== Sus scrofa MDH2, Malate dehydrogenase, mitochondrial ==

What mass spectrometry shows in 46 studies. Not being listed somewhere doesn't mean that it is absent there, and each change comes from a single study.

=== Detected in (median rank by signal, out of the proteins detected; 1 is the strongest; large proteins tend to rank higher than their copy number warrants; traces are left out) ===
• cerebral cortex | no. 12 of 4600 (1 study)
• heart | no. 9 of 2400 (1 study)
• left atrium | no. 15 of 5200 (1 study)
• heart left ventricle | no. 12 of 2400 (2 studies, 8 to 17)
• left ventricle | no. 19 of 5000 (1 study)
• right atrium | no. 22 of 5200 (1 study)
• caudate nucleus | no. 25 of 5100 (1 study)
• right ventricle | no. 26 of 5000 (1 study)
• longissimus dorsi muscle | no. 36 of 5100 (1 study)
• IPEC-J2 cells (Sus scrofa with Salmonella enterica) | no. 29 of 2100 (1 study)
• IPEC-J2 cells | no. 33 of 2000 (1 study)
• liver | no. 46 of 3700 (2 studies, 26 to 66)
• peripheral blood mononuclear cells | no. 41 of 2800 (1 study)
• ileum | no. 46 of 3300 (1 study)
• heart | no. 32 of 1400 (1 study)
• jejunum | no. 51 of 3500 (1 study)
• pancreatic ductal organoids | no. 80 of 8300 (1 study)
• pituitary gland | no. 71 of 6400 (1 study)
• retina | no. 24 of 610 (3 studies, 8 to 29)
• jejunum | no. 37 of 1300 (1 study)
• vocal fold | no. 41 of 1600 (1 study)
• skeletal muscle | no. 46 of 1900 (2 studies, 37 to 56)
• jejunum (Sus scrofa domesticus with Porcine epidemic diarrhea virus) | no. 40 of 1300 (1 study)
• granulosa cells | no. 73 of 3700 (2 studies, 58 to 88)
• kidney | no. 71 of 3300 (1 study)
• distal colon | no. 73 of 3200 (1 study)
• stomach pylorus | no. 79 of 3000 (1 study)
• bladder urothelium | no. 32 of 490 (1 study)
• sperm | no. 64 of 1800 (1 study)
• pancreas | no. 130 of 6500 (2 studies, 78 to 180)
• glomerulus | no. 60 of 1400 (1 study)
• fermented sausage (Sus scrofa with Lactococcus lactis) | no. 72 of 1900 (1 study)
• anterior pituitary cells | no. 140 of 6400 (1 study)
• stomach fundus | no. 85 of 2400 (1 study)
• sperm | no. 73 of 1700 (1 study)
• airway leukocytes | no. 100 of 2400 (1 study)
• breast | no. 96 of 2200 (1 study)
• lung | no. 160 of 4200 (2 studies, 120 to 190)
• Sertoli cells | no. 19 of 59 (1 study)
• endometrium | no. 180 of 5100 (1 study)
• lung upper lobe | no. 150 of 2900 (1 study)
• lung lower lobe | no. 170 of 3200 (1 study)
• lung | no. 200 of 4600 (1 study)
• artery | no. 140 of 2100 (1 study)
• cecum | no. 190 of 3500 (1 study)
• duodenum | no. 280 of 3500 (1 study)
• small intestine submucosa | no. 170 of 1300 (1 study)
• skeletal muscle | no. 150 of 780 (1 study)
• proximal colon | no. 330 of 3500 (1 study)
• oocytes | no. 430 of 1700 (1 study)
• articular cartilage | no. 360 of 520 (1 study)
• blood plasma | no. 560 of 1000 (1 study)

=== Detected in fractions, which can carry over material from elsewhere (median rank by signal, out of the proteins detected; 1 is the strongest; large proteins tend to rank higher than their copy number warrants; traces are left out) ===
• liver, cytosol | no. 44 of 1300 (1 study)
• kidney, cytosol | no. 52 of 1600 (1 study)
• stomach, extracellular matrix | no. 36 of 560 (1 study)
• artery, decellularized extracellular matrix | no. 89 of 2400 (1 study)
• liver, microsomes | no. 85 of 1800 (1 study)
• stomach, decellularized extracellular matrix | no. 38 of 310 (1 study)
• liver, microsomes | no. 170 of 1600 (1 study)
• gastric parietal cells, stimulation-associated vesicles | no. 220 of 2400 (1 study)
• gastric parietal cells, tubulovesicles | no. 270 of 2400 (1 study)
• breast, decellularized extracellular matrix | no. 290 of 1300 (1 study)

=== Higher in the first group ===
• antioxidant supplementation vs none, both on mycotoxin-contaminated diet — cytosolic fraction of kidney from weaned piglets — 1.7-fold (n=4)

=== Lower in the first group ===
• Duchenne muscular dystrophy model (DMD exon 52 deletion) vs wild type — skeletal muscle (tibialis cranialis) of 3.5-month-old pigs — 2.2-fold (n=3)

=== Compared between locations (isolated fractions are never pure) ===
• jejunum vs proximal colon — gastrointestinal mucus of adult pig — 1.7-fold higher (n=3)